Title: P0524G08.123 (Trafficking protein particle complex subunit) in Oryza sativa

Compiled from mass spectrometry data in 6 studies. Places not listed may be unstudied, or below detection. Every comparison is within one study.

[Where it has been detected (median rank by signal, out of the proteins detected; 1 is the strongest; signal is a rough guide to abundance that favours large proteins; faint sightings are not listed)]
- leaf — no. 1500 of 7800 (3 studies, 1300 to 4800)
- seed — no. 1700 of 6000 (1 study)
- cultured cells — no. 1200 of 1900 (1 study)
- seedling — no. 2600 of 4200 (1 study)

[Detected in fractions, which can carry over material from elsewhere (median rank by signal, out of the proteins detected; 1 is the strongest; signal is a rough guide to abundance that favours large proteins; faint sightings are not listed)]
- leaf sheath, plasma membrane — no. 310 of 1900 (1 study)